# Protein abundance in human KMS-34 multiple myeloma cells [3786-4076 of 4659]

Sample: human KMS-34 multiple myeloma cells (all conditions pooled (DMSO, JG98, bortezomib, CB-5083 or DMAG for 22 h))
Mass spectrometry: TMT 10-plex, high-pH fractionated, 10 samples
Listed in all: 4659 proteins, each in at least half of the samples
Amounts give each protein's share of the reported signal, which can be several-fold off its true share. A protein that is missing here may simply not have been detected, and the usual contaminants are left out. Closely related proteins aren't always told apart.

| gene name | accession | protein | amount (ppm) |
| --- | --- | --- | --- |
| UBE2C | O00762 | Ubiquitin-conjugating enzyme E2 C | 18 |
| NR2C2AP | Q86WQ0 | Nuclear receptor 2C2-associated protein | 18 |
| METTL25B | Q96FB5 | Methyltransferase-like protein 25B | 18 |
| KDM3A | Q9Y4C1 | Lysine-specific demethylase 3A | 18 |
| AKAP11 | Q9UKA4 | A-kinase anchor protein 11 | 18 |
| ABCB10 | Q9NRK6 | ATP-binding cassette sub-family B member 10, mitochondrial | 18 |
| ING5 | Q8WYH8 | Inhibitor of growth protein 5 | 18 |
| YIPF6 | Q96EC8 | Protein YIPF6 | 18 |
| CTDSPL2 | Q05D32 | CTD small phosphatase-like protein 2 | 18 |
| NECTIN1 | Q15223 | Nectin-1 | 18 |
| WDR7 | Q9Y4E6 | WD repeat-containing protein 7 | 18 |
| BUB1 | O43683 | Mitotic checkpoint serine/threonine-protein kinase BUB1 | 18 |
| GK3/GK | Q14409 | Glycerol kinase 3 | 18 |
| TBCD | Q9BTW9 | Tubulin-specific chaperone D | 18 |
| NUF2 | Q9BZD4 | Kinetochore protein Nuf2 | 18 |
| ERGIC2 | Q96RQ1 | Endoplasmic reticulum-Golgi intermediate compartment protein 2 | 18 |
| TRMT61B | Q9BVS5 | tRNA (adenine(58)-N(1))-methyltransferase, mitochondrial | 18 |
| UTP3 | Q9NQZ2 | Something about silencing protein 10 | 18 |
| COG5 | Q9UP83 | Conserved oligomeric Golgi complex subunit 5 | 18 |
| SH2D4A | Q9H788 | SH2 domain-containing protein 4A | 18 |
| RAVER2 | Q9HCJ3 | Ribonucleoprotein PTB-binding 2 | 18 |
| EAPP | Q56P03 | E2F-associated phosphoprotein | 18 |
| NIT1 | Q86X76 | Deaminated glutathione amidase | 18 |
| PPP4C | P60510 | Serine/threonine-protein phosphatase 4 catalytic subunit | 18 |
| HIF1AN | Q9NWT6 | Hypoxia-inducible factor 1-alpha inhibitor | 18 |
| UQCC4 | Q4G0I0 | Ubiquinol-cytochrome c reductase complex assembly factor 4 | 18 |
| CENPH | Q9H3R5 | Centromere protein H | 18 |
| COX7A2L | O14548 | Cytochrome c oxidase subunit 7A2-like, mitochondrial | 18 |
| MRPL30 | Q8TCC3 | Large ribosomal subunit protein uL30m | 18 |
| TMED5 | Q9Y3A6 | Transmembrane emp24 domain-containing protein 5 | 18 |
| HEATR5B | Q9P2D3 | HEAT repeat-containing protein 5B | 18 |
| ATXN7L3B | Q96GX2 | Ataxin-7-like protein 3B | 18 |
| CEP290 | O15078 | Centrosomal protein of 290 kDa | 18 |
| NDUFAF8 | A1L188 | NADH dehydrogenase [ubiquinone] 1 alpha subcomplex assembly factor 8 | 18 |
| USP19 | O94966 | Ubiquitin carboxyl-terminal hydrolase 19 | 18 |
| HIGD2A | Q9BW72 | HIG1 domain family member 2A, mitochondrial | 18 |
| GCLM | P48507 | Glutamate--cysteine ligase regulatory subunit | 18 |
| FN3KRP | Q9HA64 | Ketosamine-3-kinase | 18 |
| ADA2 | Q9NZK5 | Adenosine deaminase 2 | 18 |
| CCDC167 | Q9P0B6 | Coiled-coil domain-containing protein 167 | 18 |
| ATPAF1 | Q5TC12 | ATP synthase mitochondrial F1 complex assembly factor 1 | 18 |
| FLYWCH1 | Q4VC44 | FLYWCH-type zinc finger-containing protein 1 | 18 |
| MEF2D | Q14814 | Myocyte-specific enhancer factor 2D | 17 |
| RAB43 | Q86YS6 | Ras-related protein Rab-43 | 17 |
| BLOC1S4 | Q9NUP1 | Biogenesis of lysosome-related organelles complex 1 subunit 4 | 17 |
| CSNK1G2/CSNK1G3 | P78368 | Casein kinase I isoform gamma-2 | 17 |
| MTFR1L | Q9H019 | Mitochondrial fission regulator 1-like | 17 |
| MRPS33 | Q9Y291 | Small ribosomal subunit protein mS33 | 17 |
| TCF4 | P15884 | Transcription factor 4 | 17 |
| RPP25L | Q8N5L8 | Ribonuclease P protein subunit p25-like protein | 17 |
| SMAD2 | Q15796 | Mothers against decapentaplegic homolog 2 | 17 |
| PITHD1 | Q9GZP4 | PITH domain-containing protein 1 | 17 |
| B4GALT3 | O60512 | Beta-1,4-galactosyltransferase 3 | 17 |
| CIAO3 | Q9H6Q4 | Cytosolic iron-sulfur assembly component 3 | 17 |
| DHRS7 | Q9Y394 | Dehydrogenase/reductase SDR family member 7 | 17 |
| RPS19BP1 | Q86WX3 | Active regulator of SIRT1 | 17 |
| CDK12 | Q9NYV4 | Cyclin-dependent kinase 12 | 17 |
| ACYP2 | P14621 | Acylphosphatase-2 | 17 |
| TTI2 | Q6NXR4 | TELO2-interacting protein 2 | 17 |
| NFXL1 | Q6ZNB6 | NF-X1-type zinc finger protein NFXL1 | 17 |
| ITPR3 | Q14573 | Inositol 1,4,5-trisphosphate-gated calcium channel ITPR3 | 17 |
| BCL10 | O95999 | B-cell lymphoma/leukemia 10 | 17 |
| RGN | Q15493 | Regucalcin | 17 |
| MLLT1 | Q03111 | Protein ENL | 17 |
| CARNMT1 | Q8N4J0 | Carnosine N-methyltransferase | 17 |
| TUBGCP2 | Q9BSJ2 | Gamma-tubulin complex component 2 | 17 |
| RTL8C/RTL8A/RTL8B | A6ZKI3 | Retrotransposon Gag-like protein 8C | 17 |
| FRMD8 | Q9BZ67 | FERM domain-containing protein 8 | 17 |
| TRADD | Q15628 | Tumor necrosis factor receptor type 1-associated DEATH domain protein | 17 |
| CYTIP | O60759 | Cytohesin-interacting protein | 17 |
| ACTN1 | P12814 | Alpha-actinin-1 | 17 |
| HSCB | Q8IWL3 | Iron-sulfur cluster co-chaperone protein HscB | 17 |
| NRBF2 | Q96F24 | Nuclear receptor-binding factor 2 | 17 |
| THG1L | Q9NWX6 | Probable tRNA(His) guanylyltransferase | 17 |
| PCNT | O95613 | Pericentrin | 17 |
| ZCRB1 | Q8TBF4 | Zinc finger CCHC-type and RNA-binding motif-containing protein 1 | 17 |
| CST3 | P01034 | Cystatin-C | 17 |
| MCL1 | Q07820 | Induced myeloid leukemia cell differentiation protein Mcl-1 | 17 |
| SFXN2 | Q96NB2 | Sideroflexin-2 | 17 |
| STRN3 | Q13033 | Striatin-3 | 17 |
| EPM2AIP1 | Q7L775 | EPM2A-interacting protein 1 | 17 |
| LDAH | Q9H6V9 | Lipid droplet-associated hydrolase | 17 |
| SENP2 | Q9HC62 | Sentrin-specific protease 2 | 17 |
| MAP7D1 | Q3KQU3 | MAP7 domain-containing protein 1 | 17 |
| EXOSC4 | Q9NPD3 | Exosome complex component RRP41 | 17 |
| PPP4R3A | Q6IN85 | Serine/threonine-protein phosphatase 4 regulatory subunit 3A | 17 |
| EXOG | Q9Y2C4 | Nuclease EXOG, mitochondrial | 17 |
| C1orf43 | Q9BWL3 | Protein C1orf43 | 17 |
| PGGT1B | P53609 | Geranylgeranyl transferase type-1 subunit beta | 17 |
| VAMP2 | P63027 | Vesicle-associated membrane protein 2 | 17 |
| CCDC137 | Q6PK04 | Coiled-coil domain-containing protein 137 | 17 |
| SCARB1 | Q8WTV0 | Scavenger receptor class B member 1 | 17 |
| RAD9A | Q99638 | Cell cycle checkpoint control protein RAD9A | 16 |
| BRCC3 | P46736 | Lys-63-specific deubiquitinase BRCC36 | 16 |
| DDAH2 | O95865 | Putative hydrolase DDAH2 | 16 |
| PBX2 | P40425 | Pre-B-cell leukemia transcription factor 2 | 16 |
| PANK4 | Q9NVE7 | 4'-phosphopantetheine phosphatase | 16 |
| NOL4/NOL4L | O94818 | Nucleolar protein 4 | 16 |
| GTPBP6 | O43824 | Putative GTP-binding protein 6 | 16 |
| TRMU | O75648 | Mitochondrial tRNA-specific 2-thiouridylase 1 | 16 |
| BANK1 | Q8NDB2 | B-cell scaffold protein with ankyrin repeats | 16 |
| SELENOI | Q9C0D9 | Ethanolaminephosphotransferase 1 | 16 |
| TRPT1 | Q86TN4 | tRNA 2'-phosphotransferase 1 | 16 |
| MAP3K7 | O43318 | Mitogen-activated protein kinase kinase kinase 7 | 16 |
| BLOC1S6 | Q9UL45 | Biogenesis of lysosome-related organelles complex 1 subunit 6 | 16 |
| MICOS10 | Q5TGZ0 | MICOS complex subunit MIC10 | 16 |
| PPP1R21 | Q6ZMI0 | Protein phosphatase 1 regulatory subunit 21 | 16 |
| ZNF281 | Q9Y2X9 | Zinc finger protein 281 | 16 |
| ARHGAP27 | Q6ZUM4 | Rho GTPase-activating protein 27 | 16 |
| THAP11 | Q96EK4 | THAP domain-containing protein 11 | 16 |
| FCSK | Q8N0W3 | L-fucose kinase | 16 |
| FRYL | O94915 | Protein furry homolog-like | 16 |
| C5orf24 | Q7Z6I8 | UPF0461 protein C5orf24 | 16 |
| BRD9 | Q9H8M2 | Bromodomain-containing protein 9 | 16 |
| MRPS14 | O60783 | Small ribosomal subunit protein uS14m | 16 |
| WIPI1 | Q5MNZ9 | WD repeat domain phosphoinositide-interacting protein 1 | 16 |
| SLC25A15 | Q9Y619 | Mitochondrial ornithine transporter 1 | 16 |
| AP3S2 | P59780 | AP-3 complex subunit sigma-2 | 16 |
| TOMM7 | Q9P0U1 | Mitochondrial import receptor subunit TOM7 homolog | 16 |
| SMG9 | Q9H0W8 | Nonsense-mediated mRNA decay factor SMG9 | 16 |
| KIF1B | O60333 | Kinesin-like protein KIF1B | 16 |
| DHRS11 | Q6UWP2 | Dehydrogenase/reductase SDR family member 11 | 16 |
| PAWR | Q96IZ0 | PRKC apoptosis WT1 regulator protein | 16 |
| ERI1 | Q8IV48 | 3'-5' exoribonuclease 1 | 16 |
| SNAP29 | O95721 | Synaptosomal-associated protein 29 | 16 |
| SLC2A1 | P11166 | Solute carrier family 2, facilitated glucose transporter member 1 | 16 |
| SELENOT | P62341 | Thioredoxin reductase-like selenoprotein T | 16 |
| DPH2 | Q9BQC3 | 2-(3-amino-3-carboxypropyl)histidine synthase subunit 2 | 16 |
| ITGAV | P06756 | Integrin alpha-V | 16 |
| GPAA1 | O43292 | GPI-anchor transamidase component GPAA1 | 16 |
| INO80 | Q9ULG1 | Chromatin-remodeling ATPase INO80 | 16 |
| CMTR1 | Q8N1G2 | Cap-specific mRNA (nucleoside-2'-O-)-methyltransferase 1 | 16 |
| ENAH | Q8N8S7 | Protein enabled homolog | 16 |
| ACADSB | P45954 | Short/branched chain specific acyl-CoA dehydrogenase, mitochondrial | 16 |
| MYO1F | O00160 | Unconventional myosin-If | 16 |
| FOCAD | Q5VW36 | Focadhesin | 16 |
| RUNX1 | Q01196 | Runt-related transcription factor 1 | 16 |
| MTHFD2L | Q9H903 | Bifunctional methylenetetrahydrofolate dehydrogenase/cyclohydrolase 2, mitochondrial | 16 |
| FAM8A1 | Q9UBU6 | Protein FAM8A1 | 16 |
| BCKDK | O14874 | Branched-chain alpha-ketoacid dehydrogenase kinase | 16 |
| TGS1 | Q96RS0 | Trimethylguanosine synthase | 16 |
| AFTPH | Q6ULP2 | Aftiphilin | 15 |
| ARMC6 | Q6NXE6 | Armadillo repeat-containing protein 6 | 15 |
| SDHAF3 | Q9NRP4 | Succinate dehydrogenase assembly factor 3, mitochondrial | 15 |
| YIF1A | O95070 | Protein YIF1A | 15 |
| TRIM32 | Q13049 | E3 ubiquitin-protein ligase TRIM32 | 15 |
| TAF1L/TAF1 | Q8IZX4 | Transcription initiation factor TFIID subunit 1-like | 15 |
| HERC5 | Q9UII4 | E3 ISG15--protein ligase HERC5 | 15 |
| ABHD16A | O95870 | Phosphatidylserine lipase ABHD16A | 15 |
| OSBPL3 | Q9H4L5 | Oxysterol-binding protein-related protein 3 | 15 |
| PUM2 | Q8TB72 | Pumilio homolog 2 | 15 |
| DYNLT1 | P63172 | Dynein light chain Tctex-type 1 | 15 |
| NADSYN1 | Q6IA69 | Glutamine-dependent NAD(+) synthetase | 15 |
| PEX11B | O96011 | Peroxisomal membrane protein 11B | 15 |
| BRK1 | Q8WUW1 | Protein BRICK1 | 15 |
| CREB1 | P16220 | Cyclic AMP-responsive element-binding protein 1 | 15 |
| NPC1 | O15118 | NPC intracellular cholesterol transporter 1 | 15 |
| DNAAF5 | Q86Y56 | Dynein axonemal assembly factor 5 | 15 |
| USE1 | Q9NZ43 | Vesicle transport protein USE1 | 15 |
| SZRD1 | Q7Z422 | SUZ RNA-binding domain-containing | 15 |
| NOL9 | Q5SY16 | Polynucleotide 5'-hydroxyl-kinase NOL9 | 15 |
| DNAJB9 | Q9UBS3 | DnaJ homolog subfamily B member 9 | 15 |
| DHTKD1 | Q96HY7 | 2-oxoadipate dehydrogenase complex component E1 | 15 |
| BHLHA15 | Q7RTS1 | Class A basic helix-loop-helix protein 15 | 15 |
| TSEN15 | Q8WW01 | tRNA-splicing endonuclease subunit Sen15 | 15 |
| TDP2 | O95551 | Tyrosyl-DNA phosphodiesterase 2 | 15 |
| TREX1 | Q9NSU2 | Three-prime repair exonuclease 1 | 15 |
| POLR3F | Q9H1D9 | DNA-directed RNA polymerase III subunit RPC6 | 15 |
| NELFA | Q9H3P2 | Negative elongation factor A | 15 |
| IRAG2 | Q12912 | Inositol 1,4,5-triphosphate receptor associated 2 | 15 |
| RYBP | Q8N488 | RING1 and YY1-binding protein | 15 |
| MLX | Q9UH92 | Max-like protein X | 15 |
| RPP21 | Q9H633 | Ribonuclease P protein subunit p21 | 15 |
| SRBD1 | Q8N5C6 | S1 RNA-binding domain-containing protein 1 | 15 |
| TNFRSF10A | O00220 | Tumor necrosis factor receptor superfamily member 10A | 15 |
| SUOX | P51687 | Sulfite oxidase, mitochondrial | 15 |
| LMTK2 | Q8IWU2 | Serine/threonine-protein kinase LMTK2 | 15 |
| BCOR | Q6W2J9 | BCL-6 corepressor | 15 |
| COMMD8 | Q9NX08 | COMM domain-containing protein 8 | 15 |
| CERS2 | Q96G23 | Ceramide synthase 2 | 15 |
| HINT3 | Q9NQE9 | Adenosine 5'-monophosphoramidase HINT3 | 15 |
| KLC4 | Q9NSK0 | Kinesin light chain 4 | 15 |
| N4BP2 | Q86UW6 | NEDD4-binding protein 2 | 15 |
| COPRS | Q9NQ92 | Coordinator of PRMT5 and differentiation stimulator | 15 |
| RHBDF2 | Q6PJF5 | Inactive rhomboid protein 2 | 15 |
| NRGN | Q92686 | Neurogranin | 15 |
| ZNF768 | Q9H5H4 | Zinc finger protein 768 | 15 |
| SMYD3 | Q9H7B4 | Histone-lysine N-methyltransferase SMYD3 | 15 |
| CUL5 | Q93034 | Cullin-5 | 15 |
| PEX3 | P56589 | Peroxisomal biogenesis factor 3 | 15 |
| MRPL34 | Q9BQ48 | Large ribosomal subunit protein bL34m | 15 |
| TOM1 | O60784 | Target of Myb1 membrane trafficking protein | 15 |
| RABGGTA | Q92696 | Geranylgeranyl transferase type-2 subunit alpha | 15 |
| BRPF1 | P55201 | Peregrin | 15 |
| HMGCR | P04035 | 3-hydroxy-3-methylglutaryl-coenzyme A reductase | 15 |
| AVEN | Q9NQS1 | Cell death regulator Aven | 15 |
| DDAH1 | O94760 | N(G),N(G)-dimethylarginine dimethylaminohydrolase 1 | 14 |
| RLIG1 | Q8N999 | RNA ligase 1 | 14 |
| MYD88 | Q99836 | Myeloid differentiation primary response protein MyD88 | 14 |
| PSMG3 | Q9BT73 | Proteasome assembly chaperone 3 | 14 |
| PHC2 | Q8IXK0 | Polyhomeotic-like protein 2 | 14 |
| AGFG2 | O95081 | Arf-GAP domain and FG repeat-containing protein 2 | 14 |
| SS18 | Q15532 | Protein SSXT | 14 |
| TMEM106B | Q9NUM4 | Transmembrane protein 106B | 14 |
| AHCYL1 | O43865 | S-adenosylhomocysteine hydrolase-like protein 1 | 14 |
| STARD9 | Q9P2P6 | StAR-related lipid transfer protein 9 | 14 |
| ACYP1 | P07311 | Acylphosphatase-1 | 14 |
| FBXO3 | Q9UK99 | F-box only protein 3 | 14 |
| TNFSF13B | Q9Y275 | Tumor necrosis factor ligand superfamily member 13B | 14 |
| RREB1 | Q92766 | Ras-responsive element-binding protein 1 | 14 |
| DIP2B | Q9P265 | Disco-interacting protein 2 homolog B | 14 |
| ST3GAL6 | Q9Y274 | Type 2 lactosamine alpha-2,3-sialyltransferase | 14 |
| VMA22 | Q96NT0 | Vacuolar ATPase assembly protein VMA22 | 14 |
| Mgu | P10746 | Uroporphyrinogen-III synthase | 14 |
| ENGASE | Q8NFI3 | Cytosolic endo-beta-N-acetylglucosaminidase | 14 |
| SPC25 | Q9HBM1 | Kinetochore protein Spc25 | 14 |
| SMYD5 | Q6GMV2 | Protein-lysine N-trimethyltransferase SMYD5 | 14 |
| GNPNAT1 | Q96EK6 | Glucosamine 6-phosphate N-acetyltransferase | 14 |
| TBC1D13 | Q9NVG8 | TBC1 domain family member 13 | 14 |
| SH2B2 | O14492 | SH2B adapter protein 2 | 14 |
| CUSTOS | Q96C57 | Protein CUSTOS | 14 |
| BACH1 | O14867 | Transcription regulator protein BACH1 | 14 |
| JAK3 | P52333 | Tyrosine-protein kinase JAK3 | 14 |
| NADK | O95544 | NAD kinase | 14 |
| GOLGA5 | Q8TBA6 | Golgin subfamily A member 5 | 14 |
| SLBP | Q14493 | Histone RNA hairpin-binding protein | 14 |
| AGPAT1 | Q99943 | 1-acyl-sn-glycerol-3-phosphate acyltransferase alpha | 14 |
| CC2D1B | Q5T0F9 | Coiled-coil and C2 domain-containing protein 1B | 14 |
| RWDD4 | Q6NW29 | RWD domain-containing protein 4 | 14 |
| BCL7C | Q8WUZ0 | B-cell CLL/lymphoma 7 protein family member C | 14 |
| RAP2C | Q9Y3L5 | Ras-related protein Rap-2c | 14 |
| ADD3 | Q9UEY8 | Gamma-adducin | 14 |
| RABEP1 | Q15276 | Rab GTPase-binding effector protein 1 | 14 |
| PTPN13 | Q12923 | Tyrosine-protein phosphatase non-receptor type 13 | 14 |
| C1orf50 | Q9BV19 | Uncharacterized protein C1orf50 | 14 |
| RBM45 | Q8IUH3 | RNA-binding protein 45 | 14 |
| NDE1 | Q9NXR1 | Nuclear distribution protein nudE homolog 1 | 14 |
| HDAC6 | Q9UBN7 | Protein deacetylase HDAC6 | 14 |
| ESPL1 | Q14674 | Separin | 14 |
| ARID3B | Q8IVW6 | AT-rich interactive domain-containing protein 3B | 14 |
| SLC20A1 | Q8WUM9 | Sodium-dependent phosphate transporter 1 | 14 |
| SUDS3 | Q9H7L9 | Sin3 histone deacetylase corepressor complex component SDS3 | 14 |
| MMTAG2 | Q9BU76 | Multiple myeloma tumor-associated protein 2 | 14 |
| DDX20 | Q9UHI6 | Probable ATP-dependent RNA helicase DDX20 | 14 |
| MOCS2 | O96033 | Molybdopterin synthase sulfur carrier subunit | 14 |
| PPP1R11 | O60927 | E3 ubiquitin-protein ligase PPP1R11 | 14 |
| CNN3 | Q15417 | Calponin-3 | 14 |
| CAPN7 | Q9Y6W3 | Calpain-7 | 13 |
| SIAE | Q9HAT2 | Sialate O-acetylesterase | 13 |
| HACD3 | Q9P035 | Very-long-chain (3R)-3-hydroxyacyl-CoA dehydratase 3 | 13 |
| ZFAND2A | Q8N6M9 | AN1-type zinc finger protein 2A | 13 |
| VARS2 | Q5ST30 | Valine--tRNA ligase, mitochondrial | 13 |
| PAN2 | Q504Q3 | PAN2-PAN3 deadenylation complex catalytic subunit PAN2 | 13 |
| GSTA5 | Q7RTV2 | Glutathione S-transferase A5 | 13 |
| KIN | O60870 | DNA/RNA-binding protein KIN17 | 13 |
| SUPT7L | O94864 | STAGA complex 65 subunit gamma | 13 |
| TCF3 | P15923 | Transcription factor E2-alpha | 13 |
| CENPQ | Q7L2Z9 | Centromere protein Q | 13 |
| NUBPL | Q8TB37 | Iron-sulfur cluster transfer protein NUBPL | 13 |
| C5orf22 | Q49AR2 | UPF0489 protein C5orf22 | 13 |
| NR2C2 | P49116 | Nuclear receptor subfamily 2 group C member 2 | 13 |
| UBE2A | P49459 | Ubiquitin-conjugating enzyme E2 A | 13 |
| AURKA | O14965 | Aurora kinase A | 13 |
| SLAIN1 | Q8ND83 | SLAIN motif-containing protein 1 | 13 |
| ASPM | Q8IZT6 | Abnormal spindle-like microcephaly-associated protein | 13 |
| CEP350 | Q5VT06 | Centrosome-associated protein 350 | 13 |
| UVRAG | Q9P2Y5 | UV radiation resistance-associated gene protein | 13 |
| NTHL1 | P78549 | Endonuclease III-like protein 1 | 13 |
| IFRD1 | O00458 | Interferon-related developmental regulator 1 | 13 |
| STX8 | Q9UNK0 | Syntaxin-8 | 13 |
| ZNF286A/ZNF286B | Q9HBT8 | Zinc finger protein 286A | 13 |
| RAB3IP | Q96QF0 | Rab-3A-interacting protein | 13 |
| MYO1G | B0I1T2 | Unconventional myosin-Ig | 13 |
| CD63 | P08962 | CD63 antigen | 13 |
| EIF4ENIF1 | Q9NRA8 | Eukaryotic translation initiation factor 4E transporter | 13 |
| TAB1 | Q15750 | TGF-beta-activated kinase 1 and MAP3K7-binding protein 1 | 13 |
| CSPP1 | Q1MSJ5 | Centrosome and spindle pole-associated protein 1 | 13 |
| KPNA3 | O00505 | Importin subunit alpha-4 | 13 |
| BCL7B | Q9BQE9 | B-cell CLL/lymphoma 7 protein family member B | 13 |
| COQ5 | Q5HYK3 | 2-methoxy-6-polyprenyl-1,4-benzoquinol methylase, mitochondrial | 13 |
| TXNL4B | Q9NX01 | Thioredoxin-like protein 4B | 13 |
| VMP1 | Q96GC9 | Vacuole membrane protein 1 | 13 |
| NCAPD3 | P42695 | Condensin-2 complex subunit D3 | 13 |
| KANSL3 | Q9P2N6 | KAT8 regulatory NSL complex subunit 3 | 13 |
| GUF1 | Q8N442 | Translation factor GUF1, mitochondrial | 13 |
| ZMYM2 | Q9UBW7 | Zinc finger MYM-type protein 2 | 13 |
| TRUB1 | Q8WWH5 | Pseudouridylate synthase TRUB1 | 13 |
| MYO1B | O43795 | Unconventional myosin-Ib | 13 |
| WRAP53 | Q9BUR4 | Telomerase Cajal body protein 1 | 13 |
| IRF5 | Q13568 | Interferon regulatory factor 5 | 13 |
| GLT8D1 | Q68CQ7 | Glycosyltransferase 8 domain-containing protein 1 | 13 |